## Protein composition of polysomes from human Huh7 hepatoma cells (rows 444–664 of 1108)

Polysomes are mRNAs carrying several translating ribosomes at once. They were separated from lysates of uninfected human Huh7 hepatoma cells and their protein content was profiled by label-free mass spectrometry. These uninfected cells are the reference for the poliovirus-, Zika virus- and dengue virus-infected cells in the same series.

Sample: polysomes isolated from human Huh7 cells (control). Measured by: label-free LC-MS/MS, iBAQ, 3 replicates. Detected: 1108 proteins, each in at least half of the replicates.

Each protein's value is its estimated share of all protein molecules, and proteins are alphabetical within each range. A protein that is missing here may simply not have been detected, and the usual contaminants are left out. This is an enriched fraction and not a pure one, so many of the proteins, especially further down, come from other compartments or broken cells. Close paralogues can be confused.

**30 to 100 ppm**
- ACTL6A, Actin-like protein 6A [annotated in: nucleus]
- ALDH1A1, Aldehyde dehydrogenase 1A1 [annotated in: cytoplasm and cytosol]
- ALDH3A2, Aldehyde dehydrogenase family 3 member A2 [annotated in: microsome membrane and endoplasmic reticulum]
- ALDH7A1, Alpha-aminoadipic semialdehyde dehydrogenase [annotated in: cytoplasm and cytosol]
- ALDOA, Fructose-bisphosphate aldolase A [annotated in: cytoplasm and myofibril]
- ALDOC, Fructose-bisphosphate aldolase C
- ARPC2, Actin-related protein 2/3 complex subunit 2 [annotated in: cytoplasm and cytoskeleton]
- ARRB1, Beta-arrestin-1 [annotated in: cytoplasm and nucleus]
- ATP6V1G1, V-type proton ATPase subunit G 1 [annotated in: apical cell membrane]
- C3orf22/MRPL50, Uncharacterized protein C3orf22 [annotated in: cytoplasm]
- CAPZB, F-actin-capping protein subunit beta [annotated in: cytoplasm and cytoskeleton]
- CD53, Leukocyte surface antigen CD53 [annotated in: cell membrane and cell junction]
- CHP1, Calcineurin B homologous protein 1 [annotated in: nucleus and cytoplasm]
- CLCN1, Chloride channel protein 1 [annotated in: cell membrane and sarcolemma]
- CNN2, Calponin-2
- CPNE1, Copine-1 [annotated in: nucleus and cytoplasm]
- CWC15, Spliceosome-associated protein CWC15 homolog [annotated in: nucleus]
- DDX52, Probable ATP-dependent RNA helicase DDX52 [annotated in: nucleus and nucleolus]
- DDX6, Probable ATP-dependent RNA helicase DDX6 [annotated in: cytoplasm and p-body]
- DNAJB11, DnaJ homolog subfamily B member 11 [annotated in: endoplasmic reticulum]
- DYNC2I2/DNAJA3, Cytoplasmic dynein 2 intermediate chain 2 [annotated in: cytoplasm and cytoskeleton]
- DYRK3, Dual specificity tyrosine-phosphorylation-regulated kinase 3 [annotated in: nucleus and cytoplasm]
- EEF1E1, Eukaryotic translation elongation factor 1 epsilon-1 [annotated in: cytoplasm and cytosol]
- EIF3F, Eukaryotic translation initiation factor 3 subunit F [annotated in: cytoplasm]
- ERGIC1, Endoplasmic reticulum-Golgi intermediate compartment protein 1 [annotated in: endoplasmic reticulum and Golgi]
- ESYT1, Extended synaptotagmin-1 [annotated in: endoplasmic reticulum and cell membrane]
- FASN, Fatty acid synthase [annotated in: cytoplasm and melanosome]
- FDFT1, Squalene synthase [annotated in: endoplasmic reticulum]
- FLNC, Filamin-C [annotated in: cytoplasm and membrane]
- GADD45GIP1, Large ribosomal subunit protein mL64 [annotated in: mitochondrion and nucleus]
- GARS1, Glycine--tRNA ligase [annotated in: cytoplasm and cell projection]
- GCLM, Glutamate--cysteine ligase regulatory subunit
- GGCX, Vitamin K-dependent gamma-carboxylase [annotated in: endoplasmic reticulum]
- GLIS2, Zinc finger protein GLIS2 [annotated in: nucleus and cytoplasm]
- GNAT1, Guanine nucleotide-binding protein G(t) subunit alpha-1 [annotated in: cell projection and cilium]
- GTPBP4, GTP-binding protein 4 [annotated in: nucleus and nucleolus]
- HMGB1, High mobility group protein B1 [annotated in: nucleus and chromosome]
- HNRNPF, Heterogeneous nuclear ribonucleoprotein F [annotated in: nucleus and nucleoplasm]
- HS2ST1, Heparan sulfate 2-O-sulfotransferase 1 [annotated in: Golgi]
- KPNA6, Importin subunit alpha-7
- LASP1, LIM and SH3 domain protein 1 [annotated in: cytoplasm and cell cortex]
- LDHA, L-lactate dehydrogenase A chain [annotated in: cytoplasm]
- LSM3, U6 snRNA-associated Sm-like protein LSm3 [annotated in: nucleus]
- MAPRE2, Microtubule-associated protein RP/EB family member 2 [annotated in: cytoplasm and cytoskeleton]
- MCM7, DNA replication licensing factor MCM7 [annotated in: nucleus and chromosome]
- MLEC, Malectin [annotated in: endoplasmic reticulum]
- NAT10, RNA cytidine acetyltransferase [annotated in: nucleus and nucleolus]
- NDUFS1/CHAT, NADH-ubiquinone oxidoreductase 75 kDa subunit, mitochondrial [annotated in: mitochondrion]
- NDUFS5, NADH dehydrogenase [ubiquinone] iron-sulfur protein 5 [annotated in: mitochondrion]
- NEU1, Sialidase-1 [annotated in: lysosome and cell membrane]
- NIPSNAP1, Protein NipSnap homolog 1 [annotated in: mitochondrion]
- NME2/NME1/NME2P1, Nucleoside diphosphate kinase B [annotated in: cytoplasm and cell projection]
- NMNAT1, Nicotinamide/nicotinic acid mononucleotide adenylyltransferase 1 [annotated in: nucleus]
- NOLC1, Nucleolar and coiled-body phosphoprotein 1 [annotated in: nucleus and nucleolus]
- NOP2, 28S rRNA (cytosine(4447)-C(5))-methyltransferase [annotated in: nucleus and nucleolus]
- NOP58, Nucleolar protein 58 [annotated in: nucleus and nucleolus]
- NQO1, NAD(P)H dehydrogenase [quinone] 1 [annotated in: cytoplasm and cytosol]
- NUP205, Nuclear pore complex protein Nup205 [annotated in: nucleus and nuclear pore complex]
- PDCD6, Programmed cell death protein 6 [annotated in: endoplasmic reticulum and cytoplasmic vesicle]
- PDIA4, Protein disulfide-isomerase A4 [annotated in: endoplasmic reticulum and melanosome]
- PGAM1, Phosphoglycerate mutase 1
- PHF5A, PHD finger-like domain-containing protein 5A [annotated in: nucleus]
- PHGDH, D-3-phosphoglycerate dehydrogenase
- PLRG1, Pleiotropic regulator 1 [annotated in: nucleus]
- PRDX4, Peroxiredoxin-4 [annotated in: cytoplasm and endoplasmic reticulum]
- PRKCSH, Glucosidase 2 subunit beta [annotated in: endoplasmic reticulum]
- PSMA4, Proteasome subunit alpha type-4 [annotated in: cytoplasm and nucleus]
- PTDSS1, Phosphatidylserine synthase 1 [annotated in: endoplasmic reticulum]
- QARS1, Glutamine--tRNA ligase [annotated in: cytoplasm and cytosol]
- RANBP1, Ran-specific GTPase-activating protein
- RANGAP1, Ran GTPase-activating protein 1 [annotated in: cytoplasm and nucleus]
- RNPS1, RNA-binding protein with serine-rich domain 1 [annotated in: nucleus and cytoplasm]
- RRP1/MARS1, Ribosomal RNA processing protein 1 homolog A [annotated in: nucleus and nucleolus]
- RRP1B, Ribosomal RNA processing protein 1 homolog B [annotated in: nucleus and nucleolus]
- SCFD1, Sec1 family domain-containing protein 1 [annotated in: cytoplasm and endoplasmic reticulum]
- SDCBP, Syntenin-1 [annotated in: cell junction and focal adhesion]
- SF3B3, Splicing factor 3B subunit 3 [annotated in: nucleus]
- SLC30A2, Proton-coupled zinc antiporter SLC30A2 [annotated in: cytoplasmic vesicle and secretory vesicle membrane]
- SLC3A2, Amino acid transporter heavy chain SLC3A2 [annotated in: apical cell membrane and cell membrane]
- SNRPA1, U2 small nuclear ribonucleoprotein A' [annotated in: nucleus]
- SSB, Lupus La protein [annotated in: nucleus]
- SSR1, Translocon-associated protein subunit alpha [annotated in: endoplasmic reticulum]
- ST13P4/ST13/ST13P5, Putative protein FAM10A4 [annotated in: cytoplasm]
- STAU2, Double-stranded RNA-binding protein Staufen homolog 2 [annotated in: cytoplasm and nucleus]
- SUB1, Activated RNA polymerase II transcriptional coactivator p15 [annotated in: nucleus]
- TARBP2, RISC-loading complex subunit TARBP2 [annotated in: cytoplasm and perinuclear region]
- TCP1, T-complex protein 1 subunit alpha [annotated in: cytoplasm and cytosol]
- THOC6, THO complex subunit 6 [annotated in: nucleus]
- TMCO1, Calcium load-activated calcium channel [annotated in: endoplasmic reticulum and Golgi]
- TMED10, Transmembrane emp24 domain-containing protein 10 [annotated in: endoplasmic reticulum and Golgi]
- TRIM28, Transcription intermediary factor 1-beta [annotated in: nucleus]
- TRIO, Triple functional domain protein [annotated in: cytoplasm and cell projection]
- TRMT10C, tRNA methyltransferase 10 homolog C [annotated in: mitochondrion]
- TUBA4A, Tubulin alpha-4A chain [annotated in: cytoplasm and cytoskeleton]
- TUBB2A, Tubulin beta-2A chain [annotated in: cytoplasm and cytoskeleton]
- UBE2V1, Ubiquitin-conjugating enzyme E2 variant 1 [annotated in: nucleus]
- XRCC5, X-ray repair cross-complementing protein 5 [annotated in: nucleus and nucleolus]
- XRCC6, X-ray repair cross-complementing protein 6 [annotated in: nucleus and chromosome]
- XRN2, 5'-3' exoribonuclease 2 [annotated in: nucleus and nucleolus]
- YBX3, Y-box-binding protein 3 [annotated in: cytoplasm and nucleus]
- ZC3HAV1, Zinc finger CCCH-type antiviral protein 1 [annotated in: cytoplasm and nucleus]
- ZCCHC3, Zinc finger CCHC domain-containing protein 3 [annotated in: cytoplasm]

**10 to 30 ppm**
- ACADVL/COMP, Very long-chain specific acyl-CoA dehydrogenase, mitochondrial [annotated in: mitochondrion]
- ACSL3, Fatty acid CoA ligase Acsl3 [annotated in: mitochondrion and peroxisome]
- ACTN4, Alpha-actinin-4 [annotated in: nucleus and cytoplasm]
- AHR, Aryl hydrocarbon receptor [annotated in: cytoplasm and nucleus]
- ANXA3, Annexin A3
- ANXA4, Annexin A4 [annotated in: zymogen granule membrane]
- ARCN1, Coatomer subunit delta [annotated in: cytoplasm and Golgi]
- ARPC1B, Actin-related protein 2/3 complex subunit 1B [annotated in: cytoplasm and cytoskeleton]
- ARPC5, Actin-related protein 2/3 complex subunit 5 [annotated in: cytoplasm and cytoskeleton]
- AUP1, Lipid droplet-regulating VLDL assembly factor AUP1 [annotated in: endoplasmic reticulum and lipid droplet]
- BLM/RARS1, RecQ-like DNA helicase BLM [annotated in: nucleus]
- C11orf98, Uncharacterized protein C11orf98
- CAPZA1, F-actin-capping protein subunit alpha-1 [annotated in: cytoplasm and cytoskeleton]
- CCAR2, Cell cycle and apoptosis regulator protein 2 [annotated in: nucleus and cytoplasm]
- CCDC124, Coiled-coil domain-containing protein 124 [annotated in: cytoplasm and cytoskeleton]
- CCT5, T-complex protein 1 subunit epsilon [annotated in: cytoplasm and cytoskeleton]
- CCT7, T-complex protein 1 subunit eta [annotated in: cytoplasm]
- CDC5L, Cell division cycle 5-like protein [annotated in: nucleus and cytoplasm]
- CFAP47, Cilia- and flagella-associated protein 47 [annotated in: cytoplasm and cytoskeleton]
- CHMP5, Charged multivesicular body protein 5 [annotated in: cytoplasm and cytosol]
- CLIC1, Chloride intracellular channel protein 1 [annotated in: nucleus and cytoplasm]
- CNBP, CCHC-type zinc finger nucleic acid binding protein [annotated in: nucleus and cytoplasm]
- CRB1, Protein crumbs homolog 1 [annotated in: apical cell membrane and secreted]
- CTCF, Transcriptional repressor CTCF [annotated in: nucleus and nucleoplasm]
- CYB5R3/GSR, NADH-cytochrome b5 reductase 3 [annotated in: endoplasmic reticulum and mitochondrion]
- DAP3/DAP, Small ribosomal subunit protein mS29 [annotated in: mitochondrion]
- DBN1, Drebrin [annotated in: cytoplasm and cell projection]
- DDX19B, ATP-dependent RNA helicase DDX19B [annotated in: cytoplasm and nucleus]
- DERL1, Derlin-1 [annotated in: endoplasmic reticulum]
- DIMT1, Dimethyladenosine transferase [annotated in: nucleus and nucleoplasm]
- DNAJB6/DNAJB3, DnaJ homolog subfamily B member 6 [annotated in: cytoplasm and perinuclear region]
- DSTN, Destrin
- DYNC1LI1, Cytoplasmic dynein 1 light intermediate chain 1 [annotated in: cytoplasm and chromosome]
- DYNLRB1/DYNLRB2, Dynein light chain roadblock-type 1 [annotated in: cytoplasm and cytoskeleton]
- EHD1, EH domain-containing protein 1 [annotated in: recycling endosome membrane and early endosome membrane]
- EHD4, EH domain-containing protein 4 [annotated in: early endosome membrane and recycling endosome membrane]
- EIF2S1, Eukaryotic translation initiation factor 2 subunit 1 [annotated in: cytoplasm and stress granule]
- EPRS1, Bifunctional glutamate/proline--tRNA ligase [annotated in: cytoplasm and cytosol]
- FEN1, Flap endonuclease 1 [annotated in: nucleus and nucleolus]
- FN1, Fibronectin [annotated in: secreted and extracellular space]
- G3BP2, Ras GTPase-activating protein-binding protein 2 [annotated in: cytoplasm and stress granule]
- GABRA1/DARS1, Gamma-aminobutyric acid receptor subunit alpha-1 [annotated in: postsynaptic cell membrane and cell membrane]
- GEMIN7, Gem-associated protein 7 [annotated in: nucleus and nucleoplasm]
- GNL3, Guanine nucleotide-binding protein-like 3 [annotated in: nucleus and nucleolus]
- GPATCH4, G patch domain-containing protein 4
- GYG2, Glycogenin-2 [annotated in: cytoplasm and nucleus]
- HDAC1, Histone deacetylase 1 [annotated in: nucleus]
- HDAC2, Histone deacetylase 2 [annotated in: nucleus and cytoplasm]
- HDLBP, Vigilin [annotated in: cytoplasm and nucleus]
- HNRNPA2B1, Heterogeneous nuclear ribonucleoproteins A2/B1 [annotated in: nucleus and nucleoplasm]
- IL2RG, Cytokine receptor common subunit gamma [annotated in: cell membrane and cell surface]
- ITM2B, Integral membrane protein 2B [annotated in: Golgi and cell membrane]
- LARP4B, La-related protein 4B [annotated in: cytoplasm and cytosol]
- LGALS8, Galectin-8 [annotated in: cytoplasmic vesicle and cytoplasm]
- LMAN2, Vesicular integral-membrane protein VIP36 [annotated in: endoplasmic reticulum and Golgi]
- MAP6D1, MAP6 domain-containing protein 1 [annotated in: Golgi and cytoplasm]
- MCM6, DNA replication licensing factor MCM6 [annotated in: nucleus and chromosome]
- MIXL1, Homeobox protein MIXL1 [annotated in: nucleus]
- MRPL43, Large ribosomal subunit protein mL43 [annotated in: mitochondrion]
- MRPS27/IP6K1, Small ribosomal subunit protein mS27 [annotated in: cytoplasm and mitochondrion]
- MRTO4, mRNA turnover protein 4 homolog [annotated in: nucleus and nucleolus]
- MXRA8, Matrix remodeling-associated protein 8 [annotated in: cell membrane and cell junction]
- NCLN, BOS complex subunit NCLN [annotated in: endoplasmic reticulum]
- NDRG1, Protein NDRG1 [annotated in: cytoplasm and cytosol]
- NDUFV1/TSC2, NADH dehydrogenase [ubiquinone] flavoprotein 1, mitochondrial [annotated in: mitochondrion]
- NUMA1, Nuclear mitotic apparatus protein 1 [annotated in: nucleus and nucleoplasm]
- NUP88, Nuclear pore complex protein Nup88 [annotated in: nucleus and nuclear pore complex]
- NUP93, Nuclear pore complex protein Nup93 [annotated in: nucleus and nuclear pore complex]
- PABPC5, Polyadenylate-binding protein 5 [annotated in: cytoplasm and mitochondrion]
- PARP1, Poly [ADP-ribose] polymerase 1 [annotated in: chromosome and nucleus]
- PEBP1, Phosphatidylethanolamine-binding protein 1 [annotated in: cytoplasm]
- PLIN2, Perilipin-2 [annotated in: membrane and lipid droplet]
- PRKACB, cAMP-dependent protein kinase catalytic subunit beta [annotated in: cytoplasm and cell membrane]
- PRKAR2A, cAMP-dependent protein kinase type II-alpha regulatory subunit [annotated in: cytoplasm and cell membrane]
- PSMB2, Proteasome subunit beta type-2 [annotated in: cytoplasm and nucleus]
- PSMB3, Proteasome subunit beta type-3 [annotated in: cytoplasm and nucleus]
- PSMC2, 26S proteasome regulatory subunit 7 [annotated in: cytoplasm]
- PSMD1, 26S proteasome non-ATPase regulatory subunit 1
- PSMD14, 26S proteasome non-ATPase regulatory subunit 14
- RAB1A, Ras-related protein Rab-1A [annotated in: Golgi and endoplasmic reticulum]
- RBM34, RNA-binding protein 34 [annotated in: nucleus and nucleolus]
- RBM39, RNA-binding protein 39 [annotated in: nucleus]
- RFC4, Replication factor C subunit 4 [annotated in: nucleus]
- RPF2, Ribosome production factor 2 homolog [annotated in: nucleus and nucleolus]
- RSU1, Ras suppressor protein 1
- RUVBL2, RuvB-like 2 [annotated in: nucleus and nucleoplasm]
- SCD, Stearoyl-CoA desaturase [annotated in: endoplasmic reticulum]
- SDC4, Syndecan-4 [annotated in: membrane and secreted]
- SF3B5, Splicing factor 3B subunit 5 [annotated in: nucleus]
- SKIC8, Superkiller complex protein 8 [annotated in: nucleus and cytoplasm]
- SKP1, S-phase kinase-associated protein 1
- SLC25A4, ADP/ATP translocase 1 [annotated in: mitochondrion and membrane]
- SMARCE1, SWI/SNF-related matrix-associated actin-dependent regulator of chromatin subfamily E member 1 [annotated in: nucleus]
- SNRNP200, U5 small nuclear ribonucleoprotein 200 kDa helicase [annotated in: nucleus]
- SNRPC, U1 small nuclear ribonucleoprotein C [annotated in: nucleus]
- SRPRB, Signal recognition particle receptor subunit beta [annotated in: endoplasmic reticulum]
- SRSF1, Serine/arginine-rich splicing factor 1 [annotated in: cytoplasm and nucleus]
- SRSF2, Serine/arginine-rich splicing factor 2 [annotated in: nucleus and nucleoplasm]
- SRSF6/SRSF5/SRSF4, Serine/arginine-rich splicing factor 6 [annotated in: nucleus]
- STMN1/STMN2, Stathmin [annotated in: cytoplasm and cytoskeleton]
- STRAP, Serine-threonine kinase receptor-associated protein [annotated in: cytoplasm and nucleus]
- STT3B, Dolichyl-diphosphooligosaccharide--protein glycosyltransferase subunit STT3B [annotated in: endoplasmic reticulum]
- STX7, Syntaxin-7 [annotated in: early endosome membrane]
- THOC7, THO complex subunit 7 [annotated in: cytoplasm and nucleus]
- TMEM43, Transmembrane protein 43 [annotated in: endoplasmic reticulum and nucleus]
- TMEM97, Sigma intracellular receptor 2 [annotated in: rough endoplasmic reticulum membrane and nucleus]
- TPM3, Tropomyosin alpha-3 chain [annotated in: cytoplasm and cytoskeleton]
- TRAM1, Translocating chain-associated membrane protein 1 [annotated in: endoplasmic reticulum]
- TRIM71, E3 ubiquitin-protein ligase TRIM71 [annotated in: cytoplasm and p-body]
- TUBB3, Tubulin beta-3 chain [annotated in: cytoplasm and cytoskeleton]
- TUBG1/TUBG2, Tubulin gamma-1 chain [annotated in: cytoplasm and cytoskeleton]
- USP10, Ubiquitin carboxyl-terminal hydrolase 10 [annotated in: cytoplasm and nucleus]
- UXS1, UDP-glucuronic acid decarboxylase 1 [annotated in: Golgi]
- WDR18, WD repeat-containing protein 18 [annotated in: nucleus and nucleolus]
- WFS1, Wolframin [annotated in: endoplasmic reticulum and cytoplasmic vesicle]
- XPO7, Exportin-7 [annotated in: cytoplasm and nucleus]
- YWHAB, 14-3-3 protein beta/alpha [annotated in: cytoplasm and melanosome]
- YWHAH, 14-3-3 protein eta
- ZNF622, Cytoplasmic 60S subunit biogenesis factor ZNF622 [annotated in: cytoplasm and nucleus]